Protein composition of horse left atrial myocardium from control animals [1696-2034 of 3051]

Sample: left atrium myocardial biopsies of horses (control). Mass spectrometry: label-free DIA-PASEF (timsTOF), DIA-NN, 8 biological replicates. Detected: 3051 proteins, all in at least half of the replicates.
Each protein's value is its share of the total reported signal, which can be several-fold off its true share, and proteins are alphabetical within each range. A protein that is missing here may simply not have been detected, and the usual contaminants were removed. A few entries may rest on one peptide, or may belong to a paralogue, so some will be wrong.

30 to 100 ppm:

| Gene | Accession | Name |
| --- | --- | --- |
| A0A3Q2H7D5 | A0A3Q2H7D5 | Nudix hydrolase domain-containing protein |
| A0A3Q2L058 | A0A3Q2L058 | Ig-like domain-containing protein |
| ABAT | A0A5F5PIM6 | 4-aminobutyrate aminotransferase, mitochondrial |
| ABHD11 | A0A3Q2H1S0 | Isoform of A0A5F5Q1D6, Abhydrolase domain containing 11 |
| ACAD9 | A0A9L0SIX4 | Acyl-CoA dehydrogenase family member 9 |
| ACE | F6ZSR4 | Angiotensin-converting enzyme |
| ACP2 | A0A3Q2L3P0 | Isoform of A0A9L0S512, Acid phosphatase 2, lysosomal |
| ACTR1A | F6QXY2 | Actin related protein 1A |
| ACTR1B | A0A9L0SLQ1 | Isoform of A0A3Q2GZP6, Actin related protein 1B |
| ACTR3B | A0A3Q2H4T2 | Isoform of A0A3Q2HP51, Actin related protein 3B |
| ADD1 | A0A3Q2I4E0 | Isoform of A0A3Q2H191, Adducin 1 |
| ALDH18A1 | A0A9L0RSV6 | Isoform of A0A9L0T4P7, Aldehyde dehydrogenase 18 family member A1 |
| ALYREF | A0A3Q2GYN0 | Aly/REF export factor |
| AMACR | A0A3Q2HGV9 | Alpha-methylacyl-CoA racemase |
| AMPD2 | A0A3Q2H5A0 | AMP deaminase |
| APOOL | F6Y0U3 | MICOS complex subunit |
| ARMC1 | F6X3R8 | Armadillo repeat-containing protein 1 |
| ARRB1 | A0A3Q2GWH7 | Arrestin beta 1 |
| ARSB | A0A9L0TJP8 | Isoform of A0A5F5PI48, Arylsulfatase B |
| ART4 | A0A5F5PN68 | NAD(P)(+)--arginine ADP-ribosyltransferase |
| ASS1 | A0A3Q2HRU5 | Argininosuccinate synthase |
| ATE1 | A0A3Q2HL97 | Arginyl-tRNA--protein transferase 1 |
| ATP2B4 | A0A3Q2HNP9 | Isoform of A0A9L0R4P2, Calcium-transporting ATPase |
| ATP6V1E1 | F6WUU4 | Isoform of A0A9L0T6P7, ATPase H+ transporting V1 subunit E1 |
| ATP6V1E2 | F6ZMJ5 | ATPase H+ transporting V1 subunit E2 |
| ATP6V1G1 | A0A3Q2IGG6 | V-type proton ATPase subunit G |
| ATPAF2 | A0A9L0RTE3 | Isoform of A0A3Q2HNV9, ATP synthase mitochondrial F1 complex assembly factor 2 |
| ATRN | A0A5F5PIE1 | Isoform of F6YWX3, Attractin |
| AZU1 | A0A3Q2HZX9 | Azurocidin 1 |
| BCAM | A0A9L0RC09 | Isoform of A0A9L0SUV9, Basal cell adhesion molecule |
| BTD | A0A9L0S9N2 | Biotinidase |
| C14H5orf63 | A0A9L0QYJ5 | Isoform of A0A9L0SQM4, Chromosome 14 C5orf63 homolog |
| C1H15orf40 | A0A5F5PF70 | Homer scaffold protein 2 |
| C1QA | A0A9L0RI90 | Isoform of A0A9L0RPF6, Complement C1q A chain |
| C1S | A0A9L0SXE9 | Complement C1s |
| C2H1orf50 | A0A9L0SD47 | DUF2452 domain-containing protein |
| C8B | A0A3Q2LBD1 | Complement C8 beta chain |
| CAB39 | A0A9L0R4T3 | Isoform of A0A9L0R8V1, Calcium binding protein 39 |
| CADM1 | A0A3Q2HAA5 | Isoform of A0A5F5PGJ5, Cell adhesion molecule 1 |
| CALCOCO2 | A0A5F5PX50 | Isoform of A0A5F5Q1K7, Calcium binding and coiled-coil domain 2 |
| CAPN5 | A0A3Q2H6E7 | Isoform of A0A9L0TQT7, Calpain 5 |
| CASP6 | A0A9L0R967 | Isoform of F6VBW6, Caspase 6 |
| CCDC124 | A0A9L0RI33 | Coiled-coil domain containing 124 |
| CD34 | F6S1S0 | CD34 molecule |
| CELF2 | A0A3Q2H103 | Isoform of F7BVK9, CUGBP Elav-like family member 2 |
| CHCHD10 | A0A5F5PRD2 | Coiled-coil-helix-coiled-coil-helix domain containing 10 |
| CHMP1B | A0A9L0RKV5 | Charged multivesicular body protein 1B |
| CHMP5 | A0A5F5PNR8 | Charged multivesicular body protein 5 |
| CIRBP | A0A3Q2HDW9 | Cold-inducible RNA-binding protein |
| CKAP4 | F6VUR4 | Cytoskeleton associated protein 4 |
| CLINT1 | A0A3Q2H832 | Isoform of A0A3Q2HGJ5, Clathrin interactor 1 |
| CNPY2 | F7DEN7 | Canopy FGF signaling regulator 2 |
| CNPY3 | A0A9L0S5S2 | Isoform of F7CNK7, Canopy FGF signaling regulator 3 |
| COA1 | A0A3Q2GWN3 | Isoform of A0A9L0R8E4, Cytochrome c oxidase assembly factor 1 |
| COL4A3 | A0A5F5PQB0 | Isoform of A0A9L0SNX8, Collagen type IV alpha 3 chain |
| COPZ2 | A0A3Q2HDZ6 | Isoform of A0A9L0S7Y4, Coatomer subunit zeta |
| COQ3 | A0A9L0R060 | Coenzyme Q3, methyltransferase |
| COQ7 | F6YA13 | 5-demethoxyubiquinone hydroxylase, mitochondrial |
| COTL1 | F6S9X8 | Isoform of A0A9L0RRM0, ADF-H domain-containing protein |
| COX14 | A0A3Q2HUB0 | Uncharacterized protein |
| COX20 | F6V4J1 | Cytochrome c oxidase assembly protein COX20, mitochondrial |
| CSNK2B | F6UJ03 | Isoform of F6U5M8, Casein kinase II subunit beta |
| DAP3 | A0A5F5PNT5 | Isoform of F6QI84, Small ribosomal subunit protein mS29 |
| DCTN3 | A0A5F5PVV4 | Isoform of F6ZVN7, Dynactin subunit 3 |
| DDX6 | F7CXI1 | RNA helicase |
| DFFA | F6QF18 | DNA fragmentation factor subunit alpha |
| DHX15 | A0A9L0SH92 | DEAH-box helicase 15 |
| DMD | A0A9L0RJK9 | Dystrophin |
| DMRT2 | A0A3Q2ICS1 | Doublesex and mab-3 related transcription factor 2 |
| DNAJB4 | F6PM07 | DnaJ heat shock protein family (Hsp40) member B4 |
| DNAJC19 | A0A9L0RIG4 | Isoform of A0A9L0RVC3, DnaJ heat shock protein family (Hsp40) member C19 |
| DPT | A0A9L0S6U9 | Dermatopontin |
| DPYSL4 | A0A9L0SVI4 | Isoform of F6RVP2, Dihydropyrimidinase like 4 |
| DYNC1I2 | A0A3Q2HC99 | Isoform of F6WDD0, Dynein cytoplasmic 1 intermediate chain 2 |
| DYSF | A0A9L0R8C2 | Dysferlin |
| EDNRA | A0A3Q2HSI2 | Endothelin-1 receptor |
| EFHD1 | A0A9L0S982 | EF-hand domain family member D1 |
| EIF3E | A0A9L0SL37 | Eukaryotic translation initiation factor 3 subunit E |
| EIF3H | A0A3Q2HMN6 | Isoform of A0A9L0TIV4, Eukaryotic translation initiation factor 3 subunit H |
| EIF4EBP2 | A0A3Q2H0M5 | Isoform of F6V9W9, Eukaryotic translation initiation factor 4E binding protein 2 |
| EML1 | A0A3Q2GTT7 | Isoform of A0A3Q2I5D1, EMAP like 1 |
| ENSA | A0A9L0RIQ2 | Isoform of A0A9L0R4E0, Endosulfine alpha |
| EPN1 | A0A5F5PNH6 | Isoform of F6TPZ7, Epsin 1 |
| ERP29 | A0A9L0RSF5 | Endoplasmic reticulum protein 29 |
| EWSR1 | A0A5F5PER4 | Isoform of F7B7Z9, EWS RNA binding protein 1 |
| EXOG | F6U0J4 | Exo/endonuclease G |
| F10 | F6TDH5 | Coagulation factor X |
| FBL | A0A9L0T0T9 | Isoform of F6TIM4, Fibrillarin |
| FBP2 | A0A5F5PNA2 | Isoform of F6YTD3, fructose-bisphosphatase |
| FTL | P02791 | Ferritin light chain |
| FTMT | A0A3Q2HCD6 | Ferritin |
| FUBP1 | A0A3Q2HI57 | Isoform of F6ZYU6, Far upstream element binding protein 1 |
| FXN | A0A3Q2HCE4 | Frataxin, mitochondrial |
| GADD45GIP1 | F6Z3P3 | Large ribosomal subunit protein mL64 |
| GFUS | A0A9L0SGG2 | GDP-L-fucose synthase |
| GMFB | F7BW76 | Glia maturation factor |
| GMPR2 | A0A5F5PLT3 | GMP reductase |
| GUSB | A0A9L0SCR8 | Isoform of F7CWM6, Glucuronidase beta |
| H2BC11 | A0A3Q2HBF8 | Histone H2B |
| HACL1 | A0A3Q2KZ54 | Isoform of F6WII8, 2-hydroxyacyl-CoA lyase 1 |
| HARS2 | A0A3Q2KQC4 | Isoform of A0A9L0RXP9, histidine--tRNA ligase |
| HCFC1 | F6TVL2 | Host cell factor C1 |
| HCLS1 | A0A9L0TC63 | Hematopoietic cell-specific Lyn substrate 1 |
| HDDC3 | A0A9L0TSB6 | HD domain containing 3 |
| HIF1AN | A0A9L0RSD6 | Isoform of F6WTY0, Hypoxia inducible factor 1 subunit alpha inhibitor |
| HMGB3 | A0A3Q2GSH4 | High mobility group box 3 |
| HNRNPA0 | A0A3Q2I5N9 | Heterogeneous nuclear ribonucleoprotein A0 |
| HSPA12A | A0A3Q2LCD0 | Heat shock protein family A (Hsp70) member 12A |
| HSPBP1 | F6U276 | HSPA (Hsp70) binding protein 1 |
| IL20RB | F6WFB5 | Isoform of A0A5F5PPH3, Cytoplasmic protein |
| ILVBL | F6QMZ5 | 2-hydroxyacyl-CoA lyase 2 |
| INMT | A0A5F5PJL4 | Isoform of A0A9L0S862, Indolethylamine N-methyltransferase |
| ITGB6 | A0A3Q2HZL7 | Isoform of F7B3K7, Integrin beta |
| KAT6A | A0A9L0RPW0 | Lysine acetyltransferase 6A |
| KLC1 | A0A3Q2GU98 | Isoform of A0A9L0RPB1, Kinesin light chain |
| KPNA4 | A0A3Q2HCE7 | Isoform of A0A3Q2HJ18, Karyopherin subunit alpha 4 |
| KPNB1 | A0A3Q2HNC5 | Isoform of A0A9L0RDY1, Karyopherin subunit beta 1 |
| LACTB | A0A5F5PL31 | Lactamase beta |
| LAMA5 | A0A9L0STW8 | Isoform of F7BXV9, Laminin subunit alpha 5 |
| LASP1 | A0A3Q2HWA0 | LIM and SH3 domain protein 1 |
| LCLAT1 | A0A9L0S1V0 | Isoform of A0A9L0TAU8, Lysocardiolipin acyltransferase 1 |
| LETM1 | A0A9L0RB93 | Leucine zipper and EF-hand containing transmembrane protein 1 |
| LIAS | A0A5F5PXV2 | Isoform of A0A9L0R6J8, Lipoyl synthase, mitochondrial |
| LMNB1 | F6UCU8 | Lamin B1 |
| LMNB2 | A0A3Q2HU54 | Lamin B2 |
| LOC100034005 | F7BAL2 | Large ribosomal subunit protein uL22 |
| LOC100049912 | A0A9L0TLX3 | Isoform of F6XQN7, RAP1A, member of RAS onco family |
| LOC100051778 | A0A3Q2HIA7 | 60S ribosomal protein L21 |
| LOC100053137 | A0A9L0R1I7 | Tricarboxylate transport protein, mitochondrial |
| LOC100061763 | F6REX3 | Pregnancy zone protein |
| LOC100146833 | A0A9L0SWR7 | aldehyde oxidase |
| LOC100147364 | F7A6J6 | 2-iminobutanoate/2-iminopropanoate deaminase |
| LOC111772418 | A0A3Q2GYF4 | Large ribosomal subunit protein uL5 |
| LTBP4 | A0A3Q2HSB7 | Isoform of A0A3Q2GSE1, Latent transforming growth factor beta binding protein 4 |
| LYRM1 | F6PVS5 | LYR motif containing 1 |
| LYRM9 | A0A9L0RA83 | LYR motif containing 9 |
| MARS1 | A0A3Q2HZ28 | Isoform of A0A9L0SD70, Methionine--tRNA ligase, cytoplasmic |
| MAT2B | A0A3Q2HF08 | Isoform of A0A3Q2GW29, Methionine adenosyltransferase 2 subunit beta |
| MESD | F7DAK8 | Isoform of A0A9L0RLD7, LRP chaperone MESD |
| MINPP1 | A0A3Q2I7G4 | Isoform of A0A9L0TIY7, Multiple inositol polyphosphate phosphatase 1 |
| MLYCD | F6UPW1 | Malonyl-CoA decarboxylase |
| MOCS1 | A0A3Q2LQJ5 | Isoform of A0A9L0SBH6, Molybdenum cofactor synthesis 1 |
| MPZ | Q6WEB5 | Myelin protein P0 |
| MRC2 | A0A9L0QYS0 | Isoform of F6SEM5, Mannose receptor C type 2 |
| MRPL11 | A0A9L0SJX3 | Mitochondrial ribosomal protein L11 |
| MRPL15 | A0A3Q2LQ76 | Large ribosomal subunit protein uL15m |
| MRPL3 | A0A5F5PUH6 | Isoform of A0A9L0SX72, Large ribosomal subunit protein uL3m |
| MRPL37 | A0A3Q2H0L8 | Mitochondrial ribosomal protein L37 |
| MRPL40 | A0A9L0TIR7 | Mitochondrial ribosomal protein L40 |
| MRPL45 | A0A5F5PIC1 | Isoform of A0A9L0R3L4, Mitochondrial ribosomal protein L45 |
| MRPL46 | A0A9L0S493 | Mitochondrial ribosomal protein L46 |
| MRPL47 | F7A5V3 | Large ribosomal subunit protein uL29m |
| MRPL9 | F6W163 | Isoform of A0A3Q2I615, Large ribosomal subunit protein bL9m |
| MRPS22 | A0A9L0RRZ5 | Isoform of A0A9L0SMV9, Mitochondrial ribosomal protein S22 |
| MRPS35 | A0A9L0SMG2 | Mitochondrial ribosomal protein S35 |
| MRPS6 | F6RLT1 | Isoform of F6RLT1, Mitochondrial ribosomal protein S6 |
| MT-ATP6 | P48662 | ATP synthase F(0) complex subunit a |
| MT-CO3 | P48661 | Cytochrome c oxidase subunit 3 |
| MT-ND1 | P48652 | NADH-ubiquinone oxidoreductase chain 1 |
| MYDGF | A0A5F5Q248 | Uncharacterized protein |
| MYH14 | A0A3Q2H703 | Isoform of A0A9L0STC4, Myosin heavy chain 14 |
| MYL2 | F6TL29 | Isoform of A0A3Q2HCS5, Myosin light chain 2 |
| MYOC | F6QKR7 | Myocilin |
| NAA50 | A0A9L0SRU9 | N-alpha-acetyltransferase 50, NatE catalytic subunit |
| NANS | F6YM24 | N-acetylneuraminate synthase |
| NDRG1 | A0A3Q2LCC3 | Isoform of A0A9L0S6M1, N-myc downstream regulated 1 |
| NHERF2 | A0A9L0RJ85 | Isoform of A0A9L0TIZ2, SLC9A3 regulator 2 |
| NIPSNAP3A | A0A9L0RSV7 | Isoform of A0A9L0RCA9, Uncharacterized protein |
| NONO | A0A9L0RSS8 | Isoform of F6UBF6, Non-POU domain containing octamer binding |
| NPEPL1 | A0A3Q2GSY8 | Isoform of F7B8T0, Aminopeptidase like 1 |
| NPM1 | F6X9D3 | Isoform of F6X9D3, Nucleophosmin 1 |
| NSF | A0A3Q2H3Y3 | Isoform of F7DGE2, Vesicle-fusing ATPase |
| NTPCR | F6W380 | Nucleoside-triphosphatase, cancer-related |
| NUDC | A0A3Q2HW84 | Nuclear migration protein nudC |
| OBSCN | A0A9L0R4S1 | Isoform of A0A9L0SKN7, Obscurin, cytoskeletal calmodulin and titin-interacting RhoGEF |
| OGFR | A0A9L0R2K2 | Opioid growth factor receptor |
| OSBPL1A | F7CW96 | Oxysterol-binding protein |
| OTUB1 | A0A9L0T072 | Isoform of A0A5F5PH49, OTU deubiquitinase, ubiquitin aldehyde binding 1 |
| PACSIN2 | A0A9L0T362 | Protein kinase C and casein kinase substrate in neurons 2 |
| PALMD | A0A9L0S8B3 | Isoform of A0A9L0R5U9, Palmdelphin |
| PCNA | F6R950 | Proliferating cell nuclear antigen |
| PCNP | A0A9L0TDJ5 | PEST proteolytic signal containing nuclear protein |
| PDE6D | A0A9L0RTK2 | Isoform of A0A9L0TSC3, Phosphodiesterase 6D |
| PFDN4 | A0A3Q2HFH1 | Prefoldin subunit 4 |
| PFDN6 | A0A9L0TDT4 | Prefoldin subunit 6 |
| PGGT1B | A0A9L0SPP4 | Protein geranylgeranyltransferase type I subunit beta |
| PHF5A | A0A9L0S2Q2 | Isoform of F6VHY1, PHD finger protein 5A |
| PIP4K2A | A0A3Q2HW08 | Isoform of F6T580, Phosphatidylinositol-5-phosphate 4-kinase type 2 alpha |
| PITPNA | A0A9L0R7J4 | Phosphatidylinositol transfer protein alpha |
| PITRM1 | A0A9L0SZ83 | Isoform of A0A9L0SK33, Pitrilysin metallopeptidase 1 |
| PLCB1 | F6T8C1 | 1-phosphatidylinositol 4,5-bisphosphate phosphodiesterase |
| PLCD1 | A0A3Q2HRP7 | Phosphoinositide phospholipase C |
| PMM2 | A0A3Q2KWC3 | Isoform of A0A9L0S2J6, Phosphomannomutase |
| PODXL | A0A3Q2IG74 | Podocalyxin |
| POFUT2 | A0A3Q2KSB0 | GDP-fucose protein O-fucosyltransferase 2 |
| PON1 | A0A9L0T0M3 | Isoform of F7DTV1, Paraoxonase 1 |
| PPP1R11 | F7CUN1 | Isoform of A0A9L0TKD4, E3 ubiquitin-protein ligase PPP1R11 |
| PPP1R13L | F6QX18 | Protein phosphatase 1 regulatory subunit 13 like |
| PPP1R1A | A0A3Q2HRU2 | Protein phosphatase 1 regulatory inhibitor subunit 1A |
| PRKAR2B | A0A9L0TB81 | Protein kinase cAMP-dependent type II regulatory subunit beta |
| PRMT1 | A0A3Q2H1I0 | Isoform of A0A9L0RKB3, Protein arginine methyltransferase 1 |
| PROZ | F6SR87 | Protein Z, vitamin K dependent plasma glycoprotein |
| PRPH | F7DQ79 | Peripherin |
| PRPSAP2 | F6VDC9 | Phosphoribosyl pyrophosphate synthetase associated protein 2 |
| PSMB9 | A0A3Q2GVY9 | Proteasome subunit beta |
| PSMD12 | F6PY78 | Proteasome 26S subunit, non-ATPase 12 |
| PSME2 | A0A5F5PV20 | Proteasome activator subunit 2 |
| PSMF1 | A0A9L0RE61 | Isoform of F6YY33, Proteasome inhibitor subunit 1 |
| PTBP1 | A0A5F5PM08 | Isoform of A0A9L0S312, Polypyrimidine tract-binding protein 1 |
| PTGES3L | A0A5F5PJR3 | Isoform of A0A9L0RZ10, Prostaglandin E synthase 3 like |
| PTGFRN | A0A3Q2H196 | Isoform of A0A3Q2I8G7, Prostaglandin F2 receptor inhibitor |
| PTGR1 | A0A9L0S2F1 | Prostaglandin reductase 1 |
| PTMS | A0A5F5PXG7 | Isoform of A0A9L0R2D4, Parathymosin |
| PTX3 | A0A3Q2LN10 | Pentraxin family member |
| PUF60 | A0A3Q2H209 | Isoform of F6SJL8, Poly(U)-binding-splicing factor PUF60 |
| QTRT1 | A0A9L0T223 | Queuine tRNA-ribosyltransferase catalytic subunit 1 |
| RAB10 | A0A3Q2H5J5 | Isoform of A0A9L0TTF0, RAB10, member RAS onco family |
| RAB12 | F7DIV5 | RAB12, member RAS onco family |
| RAB18 | A0A3Q2KIZ6 | Ras-related protein Rab-18 |
| RAB21 | A0A9L0SAU6 | Isoform of A0A9L0RCY4, RAB21, member RAS onco family |
| RBBP9 | F6U6W8 | RB binding protein 9, serine hydrolase |
| RCN3 | F6Q6A8 | Reticulocalbin 3 |
| RCSD1 | A0A3Q2HKE5 | Isoform of A0A9L0S1M4, RCSD domain containing 1 |
| RENBP | F7B0V7 | N-acylglucosamine 2-epimerase |
| REXO2 | A0A3Q2KXP6 | RNA exonuclease 2 |
| RHOC | A0A9L0SUV8 | Isoform of A0A9L0S2Q5, Ras homolog family member C |
| RPL23 | A0A3Q2LDJ2 | Large ribosomal subunit protein uL14 |
| RPL27A | A0A9L0TH67 | Ribosomal protein L27a |
| RPL4 | F6VX41 | Large ribosomal subunit protein uL4 |
| RPL7A | F6UCB3 | 60S ribosomal protein L7a |
| RPN1 | A0A3Q2HGV6 | Dolichyl-diphosphooligosaccharide--protein glycosyltransferase subunit 1 |
| RPN2 | A0A3Q2HJG0 | Isoform of F7A3I2, Dolichyl-diphosphooligosaccharide--protein glycosyltransferase subunit 2 |
| RPS4X | F7DFM3 | Isoform of A0A9L0SN31, 40S ribosomal protein S4 |
| RPS5 | A0A5F5PQJ7 | Ribosomal protein S5 |
| RRAD | A0A9L0RA78 | RRAD, Ras related glycolysis inhibitor and calcium channel regulator |
| RRAS2 | A0A9L0T2W0 | Isoform of A0A9L0SAB1, RAS related 2 |
| RUNDC1 | F7D8K7 | Isoform of A0A9L0TKP9, 60S ribosomal protein L27 |
| SCO1 | A0A9L0TV15 | Isoform of F6SNL7, Synthesis of cytochrome C oxidase 1 |
| SDSL | A0A9L0SJN5 | Isoform of A0A3Q2LE78, Serine dehydratase like |
| SEC23A | A0A3Q2H5Z6 | Protein transport protein SEC23 |
| SEC31A | A0A9L0R8I5 | Isoform of F6Q3I9, SEC31 homolog A, COPII coat complex component |
| SEPTIN5 | A0A3Q2IB87 | Isoform of A0A9L0SGH6, Septin 5 |
| SERPINA10 | A0A5F5Q4D2 | Serpin family A member 10 |
| SERPINB10 | A0A5F5PNC6 | Serpin family B member 10 |
| SFPQ | A0A3Q2H6E4 | Splicing factor proline and glutamine rich |
| SLC2A4 | Q8MJ15 | Isoform of A0A9L0TB97, Solute carrier family 2, facilitated glucose transporter member 4 |
| SLC6A2 | A0A3Q2KRK1 | Transporter |
| SLC9B2 | A0A9L0RSG7 | Isoform of A0A9L0T2D2, Solute carrier family 9 member B2 |
| SMIM20 | A0A5F5PEK0 | Small integral membrane protein 20 |
| SMYD5 | A0A3Q2KY45 | Histone-lysine N-trimethyltransferase SMYD5 |
| SNX3 | F6VUD7 | Sorting nexin-3 |
| SOCS2 | A0A3Q2HZ29 | Isoform of A0A3Q2LMJ0, Suppressor of cytokine signaling 2 |
| SPG7 | A0A9L0RUD0 | Isoform of A0A3Q2HY40, SPG7 matrix AAA peptidase subunit, paraplegin |
| SRA1 | F7CNG7 | Steroid receptor RNA activator 1 |
| SRR | A0A9L0RYJ9 | Serine racemase |
| SSB | A0A3Q2LRH9 | Isoform of A0A9L0S4G1, Lupus La protein-like protein |
| STUB1 | F7DNP2 | STIP1 homology and U-box containing protein 1 |
| SUMO1 | A0A3Q2HP33 | Isoform of A0A9L0SSE9, Small ubiquitin like modifier 1 |
| SYNJ2BP | A0A9L0RFK9 | Isoform of A0A9L0T994, Synaptojanin 2 binding protein |
| SYNPO2 | A0A9L0RQD3 | Isoform of F6QCJ5, Synaptopodin 2 |
| TACC2 | A0A3Q2GYQ9 | Isoform of A0A3Q2HTI7, Transforming acidic coiled-coil containing protein 2 |
| TECPR1 | A0A9L0RKT6 | Isoform of A0A9L0RPP0, Tectonin beta-propeller repeat containing 1 |
| TESC | A0A9L0QX09 | Isoform of A0A3Q2I9A1, Tescalcin |
| THAP4 | A0A9L0STD9 | THAP domain containing 4 |
| THNSL1 | A0A9L0S567 | Isoform of A0A9L0RS26, Threonine synthase like 1 |
| THUMPD1 | A0A9L0SUG4 | THUMP domain containing 1 |
| TIMM21 | A0A9L0T8J0 | Isoform of F6XI41, Translocase of inner mitochondrial membrane 21 |
| TINAGL1 | A0A5F5Q2J5 | Isoform of A0A9L0S2I3, Tubulointerstitial nephritis antigen like 1 |
| TIPRL | A0A9L0TIR0 | TOR signaling pathway regulator |
| TMEM109 | A0A5F5PZ82 | Transmembrane protein 109 |
| TMEM43 | A0A3Q2I1L2 | Transmembrane protein 43 |
| TMEM65 | A0A3Q2KU82 | Isoform of A0A9L0RXU0, Transmembrane protein 65 |
| TMSB10 | P63314 | Thymosin beta-10 |
| TNKS1BP1 | A0A5F5Q3Z0 | Isoform of F6UTX7, FACT complex subunit SSRP1 |
| TOLLIP | A0A5F5PTD9 | Isoform of A0A9L0RQH7, Toll interacting protein |
| TOM1L2 | A0A3Q2GZS7 | Isoform of A0A9L0SDE7, Target of myb1 like 2 membrane trafficking protein |
| TPD52L2 | A0A3Q2I380 | Isoform of A0A9L0RZY2, TPD52 like 2 |
| TPMT | Q3BCR6 | Thiopurine S-methyltransferase |
| TPPP | A0A9L0RJA0 | Tubulin polymerization promoting protein |
| TRIM26 | A0A9L0SCL9 | Tripartite motif containing 26 |
| UAP1 | A0A5F5PQT5 | UDP-N-acetylglucosamine pyrophosphorylase 1 |
| UAP1L1 | A0A3Q2GW03 | Isoform of A0A3Q2HD63, UDP-N-acetylglucosamine pyrophosphorylase 1 like 1 |
| UBA5 | A0A5F5Q3Z6 | Ubiquitin-like modifier-activating enzyme 5 |
| UBAC1 | A0A3Q2GRZ8 | Isoform of F7BE56, UBA domain containing 1 |
| UBQLN1 | A0A5F5PYY1 | Isoform of F7BRQ1, Ubiquilin 1 |
| UGGT1 | A0A3Q2GRS8 | Isoform of A0A3Q2GVI2, UDP-glucose glycoprotein glucosyltransferase 1 |
| UTRN | A0A9L0R0C1 | Utrophin |
| VAMP3 | A0A5F5PIH7 | Vesicle associated membrane protein 3 |
| VARS2 | A0A3Q2KYN3 | Isoform of F6UGH0, General transcription factor IIH subunit 4 |
| VASP | F6VZY5 | Vasodilator stimulated phosphoprotein |
| VAT1 | F6XC16 | Vesicle amine transport 1 |
| WDR13 | A0A9L0RLU7 | Isoform of F6SFV9, WD repeat domain 13 |
| WWC3 | A0A3Q2L1B9 | Isoform of A0A5F5PV81, WWC family member 3 |
| YAP1 | A0A3Q2GXI1 | Isoform of F6T8H1, Yes1 associated transcriptional regulator |
| ZFYVE26 | A0A3Q2GW87 | Isoform of F7ASH2, Zinc finger FYVE domain-containing protein 26 |
| ZNF207 | A0A3Q2I030 | Isoform of A0A3Q2L5I7, Zinc finger protein 207 |
| ZRANB3 | A0A9L0RLD0 | Zinc finger RANBP2-type containing 3 |

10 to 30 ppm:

| Symbol | Protein id | Name |
| --- | --- | --- |
| AASDHPPT | A0A5F5PTV0 | L-aminoadipate-semialdehyde dehydrogenase-phosphopantetheinyl transferase |
| ANK2 | A0A3Q2H3M0 | Isoform of F6SQP2, Ankyrin 2 |
| BCKDK | A0A9L0THQ0 | Isoform of A0A3Q2GSP2, Branched chain keto acid dehydrogenase kinase |
| CAMK2B | A0A3Q2H701 | Isoform of A0A3Q2I7U5, calcium/calmodulin-dependent protein kinase |
| CFAP36 | A0A5F5PGU4 | Cilia- and flagella-associated protein 36 |
| DAP | A0A3Q2H9A8 | Death associated protein |
| EEA1 | A0A3Q2GXJ3 | Isoform of A0A3Q2IC79, Early endosome antigen 1 |
| EIPR1 | F7BHT8 | EARP and GARP complex-interacting protein 1 |
| ETFRF1 | F7AB18 | Electron transfer flavoprotein regulatory factor 1 |
| FKBP5 | A0A3Q2KPJ8 | Isoform of F7BHG1, peptidylprolyl isomerase |
| GARIN5B | A0A9L0RAG1 | Isoform of F7BGV3, Golgi associated RAB2 interactor family member 5B |
| GPHN | A0A3Q2HEV5 | Isoform of F7BVW4, Gephyrin |
| HAGHL | A0A9L0TCH1 | Hydroxyacylglutathione hydrolase like |
| HNRNPF | F6X7G5 | Heteroous nuclear ribonucleoprotein F |
| IDI1 | F6S2D0 | isopentenyl-diphosphate Delta-isomerase |
| L3HYPDH | A0A9L0S197 | Trans-L-3-hydroxyproline dehydratase |
| LMAN2 | F6Q8G7 | Lectin, mannose binding 2 |
| LOC100050047 | A0A3Q2IA10 | Peptidase S1 domain-containing protein |
| LOC106780831 | A0A9L0T3F0 | medium-chain acyl-CoA ligase |
| LOC111771128 | A0A3Q2L326 | TRIO and F-actin binding protein |
| LOC111771829 | A0A9L0S7E2 | Myosin motor domain-containing protein |
| MBLAC1 | A0A9L0RT54 | Metallo-beta-lactamase domain containing 1 |
| METAP1 | F6R241 | Methionine aminopeptidase |
| MICOS13 | F6R4Q2 | MICOS complex subunit MIC13 |
| MPZL1 | A0A5F5PMW2 | Isoform of F7DJ83, Myelin protein zero like 1 |
| MRPS7 | F6XZF2 | Mitochondrial ribosomal protein S7 |
| PALM | A0A3Q2HUK9 | Isoform of A0A5F5Q334, Paralemmin |
| PEF1 | A0A9L0R1Q1 | Penta-EF-hand domain containing 1 |
| PLCG1 | A0A9L0S554 | Isoform of F6Y6N2, Phospholipase C gamma 1 |
| PRCP | F6UJZ8 | Prolylcarboxypeptidase |
| PTPRM | F7CQK2 | Isoform of A0A3Q2GYC1, protein-tyrosine-phosphatase |
| RHOG | A0A9L0RB59 | Isoform of A0A9L0SPL0, Ras homolog family member G |
| RPL23A | A0A9R1SRV1 | Uncharacterized protein |
| RPL3L | A0A3Q2L7C9 | Isoform of F6TCN4, Ribosomal protein L3 like |
| RUVBL1 | A0A3Q2HP89 | Isoform of A0A9L0RH46, RuvB-like helicase |
| SARDH | A0A3Q2I3R6 | Isoform of A0A5F5PZK4, Sarcosine dehydrogenase |
| SERF2 | A0A9L0SR95 | Isoform of A0A5F5PH33, Uncharacterized protein |
| SKP1 | A0A9L0QZH7 | Isoform of A0A9L0T580, S-phase kinase associated protein 1 |
| SNRPG | A0A5F5PUN8 | Small nuclear ribonucleoprotein G |
| TAPBP | A0A9L0TC05 | Isoform of F6T753, TAP binding protein |
| USP15 | A0A9L0THV0 | Isoform of F6T5N4, Ubiquitin specific peptidase 15 |
| WDR12 | A0A9L0S807 | WD repeat domain 12 |